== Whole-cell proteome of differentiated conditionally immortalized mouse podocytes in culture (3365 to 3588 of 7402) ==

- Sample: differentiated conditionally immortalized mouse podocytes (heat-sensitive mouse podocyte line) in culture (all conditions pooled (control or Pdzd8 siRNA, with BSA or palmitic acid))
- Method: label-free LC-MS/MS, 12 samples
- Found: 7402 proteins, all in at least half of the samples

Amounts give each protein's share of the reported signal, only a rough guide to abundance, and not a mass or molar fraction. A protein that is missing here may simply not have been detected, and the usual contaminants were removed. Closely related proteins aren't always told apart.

{"Rank": 3365, "Gene name": "Cog8", "Abundance (ppm)": 20, "Seen in": "12/12"}
{"Rank": 3366, "Gene name": "Tubal3", "Abundance (ppm)": 20, "Seen in": "11/12"}
{"Rank": 3367, "Gene name": "Prepl", "Abundance (ppm)": 20, "Seen in": "12/12"}
{"Rank": 3368, "Gene name": "Lyar", "Abundance (ppm)": 20, "Seen in": "12/12"}
{"Rank": 3369, "Gene name": "Nmt2", "Abundance (ppm)": 20, "Seen in": "12/12"}
{"Rank": 3370, "Gene name": "Hs6st2", "Abundance (ppm)": 20, "Seen in": "12/12"}
{"Rank": 3371, "Gene name": "Sdsl", "Abundance (ppm)": 20, "Seen in": "12/12"}
{"Rank": 3372, "Gene name": "Armh3", "Abundance (ppm)": 20, "Seen in": "12/12"}
{"Rank": 3373, "Gene name": "Mettl26", "Abundance (ppm)": 20, "Seen in": "12/12"}
{"Rank": 3374, "Gene name": "Ptpn21", "Abundance (ppm)": 19, "Seen in": "12/12"}
{"Rank": 3375, "Gene name": "Plcl1", "Abundance (ppm)": 19, "Seen in": "12/12"}
{"Rank": 3376, "Gene name": "Znf598", "Abundance (ppm)": 19, "Seen in": "12/12"}
{"Rank": 3377, "Gene name": "Plpp1", "Abundance (ppm)": 19, "Seen in": "12/12"}
{"Rank": 3378, "Gene name": "Reps1", "Abundance (ppm)": 19, "Seen in": "12/12"}
{"Rank": 3379, "Gene name": "Zmynd8", "Abundance (ppm)": 19, "Seen in": "12/12"}
{"Rank": 3380, "Gene name": "Rnf123", "Abundance (ppm)": 19, "Seen in": "12/12"}
{"Rank": 3381, "Gene name": "Ift74", "Abundance (ppm)": 19, "Seen in": "12/12"}
{"Rank": 3382, "Gene name": "Enpep", "Abundance (ppm)": 19, "Seen in": "12/12"}
{"Rank": 3383, "Gene name": "Aamp", "Abundance (ppm)": 19, "Seen in": "12/12"}
{"Rank": 3384, "Gene name": "Gale", "Abundance (ppm)": 19, "Seen in": "12/12"}
{"Rank": 3385, "Gene name": "Adh5", "Abundance (ppm)": 19, "Seen in": "12/12"}
{"Rank": 3386, "Gene name": "Mrps27", "Abundance (ppm)": 19, "Seen in": "12/12"}
{"Rank": 3387, "Gene name": "Spats2l", "Abundance (ppm)": 19, "Seen in": "12/12"}
{"Rank": 3388, "Gene name": "Adpgk", "Abundance (ppm)": 19, "Seen in": "12/12"}
{"Rank": 3389, "Gene name": "Pdcl", "Abundance (ppm)": 19, "Seen in": "12/12"}
{"Rank": 3390, "Gene name": "Pomk", "Abundance (ppm)": 19, "Seen in": "12/12"}
{"Rank": 3391, "Gene name": "Plekhm2", "Abundance (ppm)": 19, "Seen in": "12/12"}
{"Rank": 3392, "Gene name": "Toe1", "Abundance (ppm)": 19, "Seen in": "12/12"}
{"Rank": 3393, "Gene name": "Ado", "Abundance (ppm)": 19, "Seen in": "12/12"}
{"Rank": 3394, "Gene name": "Prkd2", "Abundance (ppm)": 19, "Seen in": "12/12"}
{"Rank": 3395, "Gene name": "Fkbp5", "Abundance (ppm)": 19, "Seen in": "12/12"}
{"Rank": 3396, "Gene name": "Ntn4", "Abundance (ppm)": 19, "Seen in": "12/12"}
{"Rank": 3397, "Gene name": "Phf5a", "Abundance (ppm)": 19, "Seen in": "12/12"}
{"Rank": 3398, "Gene name": "Dtnb", "Abundance (ppm)": 19, "Seen in": "12/12"}
{"Rank": 3399, "Gene name": "Bola1", "Abundance (ppm)": 19, "Seen in": "12/12"}
{"Rank": 3400, "Gene name": "Pdcd2", "Abundance (ppm)": 19, "Seen in": "12/12"}
{"Rank": 3401, "Gene name": "Lmf1", "Abundance (ppm)": 19, "Seen in": "12/12"}
{"Rank": 3402, "Gene name": "Tmem201", "Abundance (ppm)": 19, "Seen in": "12/12"}
{"Rank": 3403, "Gene name": "Mpst", "Abundance (ppm)": 19, "Seen in": "12/12"}
{"Rank": 3404, "Gene name": "Naaladl2", "Abundance (ppm)": 19, "Seen in": "12/12"}
{"Rank": 3405, "Gene name": "Rbm47", "Abundance (ppm)": 19, "Seen in": "12/12"}
{"Rank": 3406, "Gene name": "Pter", "Abundance (ppm)": 19, "Seen in": "12/12"}
{"Rank": 3407, "Gene name": "Nelfcd", "Abundance (ppm)": 19, "Seen in": "12/12"}
{"Rank": 3408, "Gene name": "Zscan21", "Abundance (ppm)": 19, "Seen in": "12/12"}
{"Rank": 3409, "Gene name": "Timm21", "Abundance (ppm)": 19, "Seen in": "12/12"}
{"Rank": 3410, "Gene name": "Atp11b", "Abundance (ppm)": 19, "Seen in": "12/12"}
{"Rank": 3411, "Gene name": "Cdk9", "Abundance (ppm)": 19, "Seen in": "12/12"}
{"Rank": 3412, "Gene name": "Zfpl1", "Abundance (ppm)": 19, "Seen in": "12/12"}
{"Rank": 3413, "Gene name": "Chmp4c", "Abundance (ppm)": 19, "Seen in": "12/12"}
{"Rank": 3414, "Gene name": "Akr1b10", "Abundance (ppm)": 19, "Seen in": "12/12"}
{"Rank": 3415, "Gene name": "Msi2", "Abundance (ppm)": 19, "Seen in": "12/12"}
{"Rank": 3416, "Gene name": "Chlsn", "Abundance (ppm)": 19, "Seen in": "12/12"}
{"Rank": 3417, "Gene name": "Clstn1", "Abundance (ppm)": 19, "Seen in": "12/12"}
{"Rank": 3418, "Gene name": "Nudcd2", "Abundance (ppm)": 19, "Seen in": "12/12"}
{"Rank": 3419, "Gene name": "Snrnp70", "Abundance (ppm)": 19, "Seen in": "12/12"}
{"Rank": 3420, "Gene name": "Sepsecs", "Abundance (ppm)": 19, "Seen in": "12/12"}
{"Rank": 3421, "Gene name": "Mrpl13", "Abundance (ppm)": 19, "Seen in": "12/12"}
{"Rank": 3422, "Gene name": "Sbno1", "Abundance (ppm)": 19, "Seen in": "12/12"}
{"Rank": 3423, "Gene name": "Arb2a", "Abundance (ppm)": 19, "Seen in": "12/12"}
{"Rank": 3424, "Gene name": "Uba5", "Abundance (ppm)": 19, "Seen in": "12/12"}
{"Rank": 3425, "Gene name": "Usp16", "Abundance (ppm)": 19, "Seen in": "12/12"}
{"Rank": 3426, "Gene name": "N4bp1", "Abundance (ppm)": 19, "Seen in": "12/12"}
{"Rank": 3427, "Gene name": "Atp9b", "Abundance (ppm)": 19, "Seen in": "12/12"}
{"Rank": 3428, "Gene name": "Rabggtb", "Abundance (ppm)": 19, "Seen in": "12/12"}
{"Rank": 3429, "Gene name": "Hspbp1", "Abundance (ppm)": 19, "Seen in": "12/12"}
{"Rank": 3430, "Gene name": "Gfm2", "Abundance (ppm)": 19, "Seen in": "12/12"}
{"Rank": 3431, "Gene name": "Chd1", "Abundance (ppm)": 19, "Seen in": "12/12"}
{"Rank": 3432, "Gene name": "Ubqln1", "Abundance (ppm)": 19, "Seen in": "12/12"}
{"Rank": 3433, "Gene name": "Smarcd3", "Abundance (ppm)": 19, "Seen in": "12/12"}
{"Rank": 3434, "Gene name": "Itpkb", "Abundance (ppm)": 19, "Seen in": "12/12"}
{"Rank": 3435, "Gene name": "Ascc2", "Abundance (ppm)": 19, "Seen in": "12/12"}
{"Rank": 3436, "Gene name": "Mcts1", "Abundance (ppm)": 19, "Seen in": "12/12"}
{"Rank": 3437, "Gene name": "Tbc1d10b", "Abundance (ppm)": 19, "Seen in": "12/12"}
{"Rank": 3438, "Gene name": "Exoc6", "Abundance (ppm)": 19, "Seen in": "12/12"}
{"Rank": 3439, "Gene name": "Rnf2", "Abundance (ppm)": 19, "Seen in": "12/12"}
{"Rank": 3440, "Gene name": "Mtarc2", "Abundance (ppm)": 19, "Seen in": "12/12"}
{"Rank": 3441, "Gene name": "Las1l", "Abundance (ppm)": 19, "Seen in": "12/12"}
{"Rank": 3442, "Gene name": "Twf2", "Abundance (ppm)": 19, "Seen in": "12/12"}
{"Rank": 3443, "Gene name": "Brd2", "Abundance (ppm)": 19, "Seen in": "12/12"}
{"Rank": 3444, "Gene name": "Mtpap", "Abundance (ppm)": 18, "Seen in": "12/12"}
{"Rank": 3445, "Gene name": "Nup35", "Abundance (ppm)": 18, "Seen in": "12/12"}
{"Rank": 3446, "Gene name": "Ctc1", "Abundance (ppm)": 18, "Seen in": "12/12"}
{"Rank": 3447, "Gene name": "Phkb", "Abundance (ppm)": 18, "Seen in": "12/12"}
{"Rank": 3448, "Gene name": "Bnip2", "Abundance (ppm)": 18, "Seen in": "12/12"}
{"Rank": 3449, "Gene name": "Fam107b", "Abundance (ppm)": 18, "Seen in": "12/12"}
{"Rank": 3450, "Gene name": "Tmem209", "Abundance (ppm)": 18, "Seen in": "12/12"}
{"Rank": 3451, "Gene name": "Park7", "Abundance (ppm)": 18, "Seen in": "12/12"}
{"Rank": 3452, "Gene name": "Rb1", "Abundance (ppm)": 18, "Seen in": "12/12"}
{"Rank": 3453, "Gene name": "Slc27a1", "Abundance (ppm)": 18, "Seen in": "12/12"}
{"Rank": 3454, "Gene name": "Pak1ip1", "Abundance (ppm)": 18, "Seen in": "12/12"}
{"Rank": 3455, "Gene name": "Znf148", "Abundance (ppm)": 18, "Seen in": "12/12"}
{"Rank": 3456, "Gene name": "Mtpn", "Abundance (ppm)": 18, "Seen in": "12/12"}
{"Rank": 3457, "Gene name": "Cant1", "Abundance (ppm)": 18, "Seen in": "12/12"}
{"Rank": 3458, "Gene name": "Pomgnt1", "Abundance (ppm)": 18, "Seen in": "12/12"}
{"Rank": 3459, "Gene name": "C4b", "Abundance (ppm)": 18, "Seen in": "12/12"}
{"Rank": 3460, "Gene name": "Ephb3", "Abundance (ppm)": 18, "Seen in": "12/12"}
{"Rank": 3461, "Gene name": "Mtm1", "Abundance (ppm)": 18, "Seen in": "12/12"}
{"Rank": 3462, "Gene name": "Kif16b", "Abundance (ppm)": 18, "Seen in": "12/12"}
{"Rank": 3463, "Gene name": "Ndufaf2", "Abundance (ppm)": 18, "Seen in": "12/12"}
{"Rank": 3464, "Gene name": "Itprid2", "Abundance (ppm)": 18, "Seen in": "12/12"}
{"Rank": 3465, "Gene name": "Ralgapa1", "Abundance (ppm)": 18, "Seen in": "12/12"}
{"Rank": 3466, "Gene name": "R3hcc1", "Abundance (ppm)": 18, "Seen in": "12/12"}
{"Rank": 3467, "Gene name": "Heatr3", "Abundance (ppm)": 18, "Seen in": "12/12"}
{"Rank": 3468, "Gene name": "Qrich1", "Abundance (ppm)": 18, "Seen in": "12/12"}
{"Rank": 3469, "Gene name": "Pak1", "Abundance (ppm)": 18, "Seen in": "12/12"}
{"Rank": 3470, "Gene name": "Clpp", "Abundance (ppm)": 18, "Seen in": "12/12"}
{"Rank": 3471, "Gene name": "Casp1", "Abundance (ppm)": 18, "Seen in": "12/12"}
{"Rank": 3472, "Gene name": "Irf2bp1", "Abundance (ppm)": 18, "Seen in": "12/12"}
{"Rank": 3473, "Gene name": "Cic", "Abundance (ppm)": 18, "Seen in": "12/12"}
{"Rank": 3474, "Gene name": "Ccm2", "Abundance (ppm)": 18, "Seen in": "12/12"}
{"Rank": 3475, "Gene name": "Rsl1d1", "Abundance (ppm)": 18, "Seen in": "12/12"}
{"Rank": 3476, "Gene name": "Ago1", "Abundance (ppm)": 18, "Seen in": "12/12"}
{"Rank": 3477, "Gene name": "Pank4", "Abundance (ppm)": 18, "Seen in": "12/12"}
{"Rank": 3478, "Gene name": "Mapkap1", "Abundance (ppm)": 18, "Seen in": "12/12"}
{"Rank": 3479, "Gene name": "Mpdz", "Abundance (ppm)": 18, "Seen in": "12/12"}
{"Rank": 3480, "Gene name": "Thnsl1", "Abundance (ppm)": 18, "Seen in": "12/12"}
{"Rank": 3481, "Gene name": "Pdk3", "Abundance (ppm)": 18, "Seen in": "12/12"}
{"Rank": 3482, "Gene name": "Aspscr1", "Abundance (ppm)": 18, "Seen in": "12/12"}
{"Rank": 3483, "Gene name": "Smpd1", "Abundance (ppm)": 18, "Seen in": "12/12"}
{"Rank": 3484, "Gene name": "Rtn3", "Abundance (ppm)": 18, "Seen in": "12/12"}
{"Rank": 3485, "Gene name": "Ubxn7", "Abundance (ppm)": 18, "Seen in": "12/12"}
{"Rank": 3486, "Gene name": "Ext1", "Abundance (ppm)": 18, "Seen in": "12/12"}
{"Rank": 3487, "Gene name": "Nudcd3", "Abundance (ppm)": 18, "Seen in": "12/12"}
{"Rank": 3488, "Gene name": "Slc11a2", "Abundance (ppm)": 18, "Seen in": "12/12"}
{"Rank": 3489, "Gene name": "Bst2", "Abundance (ppm)": 18, "Seen in": "12/12"}
{"Rank": 3490, "Gene name": "Ank3", "Abundance (ppm)": 18, "Seen in": "12/12"}
{"Rank": 3491, "Gene name": "Cap2", "Abundance (ppm)": 18, "Seen in": "12/12"}
{"Rank": 3492, "Gene name": "Camk1", "Abundance (ppm)": 18, "Seen in": "12/12"}
{"Rank": 3493, "Gene name": "Ubxn6", "Abundance (ppm)": 18, "Seen in": "12/12"}
{"Rank": 3494, "Gene name": "Rnf113a2", "Abundance (ppm)": 18, "Seen in": "12/12"}
{"Rank": 3495, "Gene name": "Rbm28", "Abundance (ppm)": 18, "Seen in": "12/12"}
{"Rank": 3496, "Gene name": "QNG1", "Abundance (ppm)": 18, "Seen in": "12/12"}
{"Rank": 3497, "Gene name": "Lars2", "Abundance (ppm)": 18, "Seen in": "12/12"}
{"Rank": 3498, "Gene name": "Aftph", "Abundance (ppm)": 18, "Seen in": "12/12"}
{"Rank": 3499, "Gene name": "Bak1", "Abundance (ppm)": 18, "Seen in": "12/12"}
{"Rank": 3500, "Gene name": "Dnajc16", "Abundance (ppm)": 18, "Seen in": "12/12"}
{"Rank": 3501, "Gene name": "Pip5k1c", "Abundance (ppm)": 18, "Seen in": "12/12"}
{"Rank": 3502, "Gene name": "Ccdc186", "Abundance (ppm)": 18, "Seen in": "12/12"}
{"Rank": 3503, "Gene name": "Atp6v0a2", "Abundance (ppm)": 18, "Seen in": "12/12"}
{"Rank": 3504, "Gene name": "Hypk", "Abundance (ppm)": 18, "Seen in": "12/12"}
{"Rank": 3505, "Gene name": "Fam120b", "Abundance (ppm)": 18, "Seen in": "12/12"}
{"Rank": 3506, "Gene name": "Q9CWU4", "Abundance (ppm)": 18, "Seen in": "12/12"}
{"Rank": 3507, "Gene name": "Evi5l", "Abundance (ppm)": 18, "Seen in": "12/12"}
{"Rank": 3508, "Gene name": "Mvb12a", "Abundance (ppm)": 18, "Seen in": "12/12"}
{"Rank": 3509, "Gene name": "B4gat1", "Abundance (ppm)": 18, "Seen in": "12/12"}
{"Rank": 3510, "Gene name": "Thoc7", "Abundance (ppm)": 18, "Seen in": "12/12"}
{"Rank": 3511, "Gene name": "Acbd6", "Abundance (ppm)": 18, "Seen in": "12/12"}
{"Rank": 3512, "Gene name": "Hacd4", "Abundance (ppm)": 18, "Seen in": "9/12"}
{"Rank": 3513, "Gene name": "Syde1", "Abundance (ppm)": 18, "Seen in": "12/12"}
{"Rank": 3514, "Gene name": "Tmx2", "Abundance (ppm)": 18, "Seen in": "12/12"}
{"Rank": 3515, "Gene name": "Stx2", "Abundance (ppm)": 18, "Seen in": "12/12"}
{"Rank": 3516, "Gene name": "Tbck", "Abundance (ppm)": 18, "Seen in": "12/12"}
{"Rank": 3517, "Gene name": "Tango2", "Abundance (ppm)": 18, "Seen in": "12/12"}
{"Rank": 3518, "Gene name": "Ssh3", "Abundance (ppm)": 18, "Seen in": "12/12"}
{"Rank": 3519, "Gene name": "Plekha5", "Abundance (ppm)": 17, "Seen in": "12/12"}
{"Rank": 3520, "Gene name": "Ubxn4", "Abundance (ppm)": 17, "Seen in": "12/12"}
{"Rank": 3521, "Gene name": "Bcr", "Abundance (ppm)": 17, "Seen in": "12/12"}
{"Rank": 3522, "Gene name": "Scamp1", "Abundance (ppm)": 17, "Seen in": "12/12"}
{"Rank": 3523, "Gene name": "Brcc3", "Abundance (ppm)": 17, "Seen in": "12/12"}
{"Rank": 3524, "Gene name": "Cdon", "Abundance (ppm)": 17, "Seen in": "12/12"}
{"Rank": 3525, "Gene name": "Jam3", "Abundance (ppm)": 17, "Seen in": "12/12"}
{"Rank": 3526, "Gene name": "Lmf2", "Abundance (ppm)": 17, "Seen in": "12/12"}
{"Rank": 3527, "Gene name": "Dennd1a", "Abundance (ppm)": 17, "Seen in": "12/12"}
{"Rank": 3528, "Gene name": "Pi4k2b", "Abundance (ppm)": 17, "Seen in": "12/12"}
{"Rank": 3529, "Gene name": "Atl1", "Abundance (ppm)": 17, "Seen in": "12/12"}
{"Rank": 3530, "Gene name": "Bmp2k", "Abundance (ppm)": 17, "Seen in": "12/12"}
{"Rank": 3531, "Gene name": "Mcm3", "Abundance (ppm)": 17, "Seen in": "12/12"}
{"Rank": 3532, "Gene name": "Ndrg3", "Abundance (ppm)": 17, "Seen in": "12/12"}
{"Rank": 3533, "Gene name": "Znf185", "Abundance (ppm)": 17, "Seen in": "12/12"}
{"Rank": 3534, "Gene name": "Tbl1x", "Abundance (ppm)": 17, "Seen in": "12/12"}
{"Rank": 3535, "Gene name": "Tbl1xr1", "Abundance (ppm)": 17, "Seen in": "12/12"}
{"Rank": 3536, "Gene name": "Usp25", "Abundance (ppm)": 17, "Seen in": "12/12"}
{"Rank": 3537, "Gene name": "Carnmt1", "Abundance (ppm)": 17, "Seen in": "12/12"}
{"Rank": 3538, "Gene name": "Ttc7b", "Abundance (ppm)": 17, "Seen in": "12/12"}
{"Rank": 3539, "Gene name": "Nenf", "Abundance (ppm)": 17, "Seen in": "12/12"}
{"Rank": 3540, "Gene name": "Dlg3", "Abundance (ppm)": 17, "Seen in": "12/12"}
{"Rank": 3541, "Gene name": "Btf3l4", "Abundance (ppm)": 17, "Seen in": "12/12"}
{"Rank": 3542, "Gene name": "Dido1", "Abundance (ppm)": 17, "Seen in": "12/12"}
{"Rank": 3543, "Gene name": "Commd5", "Abundance (ppm)": 17, "Seen in": "12/12"}
{"Rank": 3544, "Gene name": "Eef1e1", "Abundance (ppm)": 17, "Seen in": "12/12"}
{"Rank": 3545, "Gene name": "Rpl31", "Abundance (ppm)": 17, "Seen in": "12/12"}
{"Rank": 3546, "Gene name": "Pald1", "Abundance (ppm)": 17, "Seen in": "12/12"}
{"Rank": 3547, "Gene name": "Nol8", "Abundance (ppm)": 17, "Seen in": "12/12"}
{"Rank": 3548, "Gene name": "Akap10", "Abundance (ppm)": 17, "Seen in": "12/12"}
{"Rank": 3549, "Gene name": "Cdkn1b", "Abundance (ppm)": 17, "Seen in": "12/12"}
{"Rank": 3550, "Gene name": "Ufc1", "Abundance (ppm)": 17, "Seen in": "12/12"}
{"Rank": 3551, "Gene name": "Rabl3", "Abundance (ppm)": 17, "Seen in": "12/12"}
{"Rank": 3552, "Gene name": "Atp5pb", "Abundance (ppm)": 17, "Seen in": "12/12"}
{"Rank": 3553, "Gene name": "Ptpre", "Abundance (ppm)": 17, "Seen in": "12/12"}
{"Rank": 3554, "Gene name": "Rbck1", "Abundance (ppm)": 17, "Seen in": "12/12"}
{"Rank": 3555, "Gene name": "Gas1", "Abundance (ppm)": 17, "Seen in": "12/12"}
{"Rank": 3556, "Gene name": "Etv6", "Abundance (ppm)": 17, "Seen in": "12/12"}
{"Rank": 3557, "Gene name": "Bdh2", "Abundance (ppm)": 17, "Seen in": "12/12"}
{"Rank": 3558, "Gene name": "Copz1", "Abundance (ppm)": 17, "Seen in": "12/12"}
{"Rank": 3559, "Gene name": "Rsu1", "Abundance (ppm)": 17, "Seen in": "12/12"}
{"Rank": 3560, "Gene name": "Ppp1r10", "Abundance (ppm)": 17, "Seen in": "12/12"}
{"Rank": 3561, "Gene name": "Aif1l", "Abundance (ppm)": 17, "Seen in": "12/12"}
{"Rank": 3562, "Gene name": "Bcl2l1", "Abundance (ppm)": 17, "Seen in": "12/12"}
{"Rank": 3563, "Gene name": "Idua", "Abundance (ppm)": 17, "Seen in": "12/12"}
{"Rank": 3564, "Gene name": "Med14", "Abundance (ppm)": 17, "Seen in": "12/12"}
{"Rank": 3565, "Gene name": "Rbm34", "Abundance (ppm)": 17, "Seen in": "12/12"}
{"Rank": 3566, "Gene name": "Ncbp2", "Abundance (ppm)": 17, "Seen in": "12/12"}
{"Rank": 3567, "Gene name": "Arl15", "Abundance (ppm)": 17, "Seen in": "12/12"}
{"Rank": 3568, "Gene name": "Dtnbp1", "Abundance (ppm)": 17, "Seen in": "12/12"}
{"Rank": 3569, "Gene name": "Ap4m1", "Abundance (ppm)": 17, "Seen in": "12/12"}
{"Rank": 3570, "Gene name": "Vav2", "Abundance (ppm)": 17, "Seen in": "12/12"}
{"Rank": 3571, "Gene name": "Serhl", "Abundance (ppm)": 17, "Seen in": "12/12"}
{"Rank": 3572, "Gene name": "Bop1", "Abundance (ppm)": 17, "Seen in": "12/12"}
{"Rank": 3573, "Gene name": "Zc3hav1", "Abundance (ppm)": 17, "Seen in": "12/12"}
{"Rank": 3574, "Gene name": "Slc8a1", "Abundance (ppm)": 17, "Seen in": "12/12"}
{"Rank": 3575, "Gene name": "Gtf2h2", "Abundance (ppm)": 17, "Seen in": "12/12"}
{"Rank": 3576, "Gene name": "Megf8", "Abundance (ppm)": 17, "Seen in": "12/12"}
{"Rank": 3577, "Gene name": "Mtmr6", "Abundance (ppm)": 17, "Seen in": "12/12"}
{"Rank": 3578, "Gene name": "Bag5", "Abundance (ppm)": 17, "Seen in": "12/12"}
{"Rank": 3579, "Gene name": "Tns2", "Abundance (ppm)": 17, "Seen in": "12/12"}
{"Rank": 3580, "Gene name": "Bsdc1", "Abundance (ppm)": 17, "Seen in": "12/12"}
{"Rank": 3581, "Gene name": "Ccny", "Abundance (ppm)": 17, "Seen in": "12/12"}
{"Rank": 3582, "Gene name": "Rhot2", "Abundance (ppm)": 17, "Seen in": "12/12"}
{"Rank": 3583, "Gene name": "Tfdp1", "Abundance (ppm)": 17, "Seen in": "12/12"}
{"Rank": 3584, "Gene name": "Upf3b", "Abundance (ppm)": 17, "Seen in": "12/12"}
{"Rank": 3585, "Gene name": "Gnai1", "Abundance (ppm)": 17, "Seen in": "12/12"}
{"Rank": 3586, "Gene name": "Med17", "Abundance (ppm)": 17, "Seen in": "12/12"}
{"Rank": 3587, "Gene name": "Hras", "Abundance (ppm)": 17, "Seen in": "12/12"}
{"Rank": 3588, "Gene name": "Ephb6", "Abundance (ppm)": 17, "Seen in": "12/12"}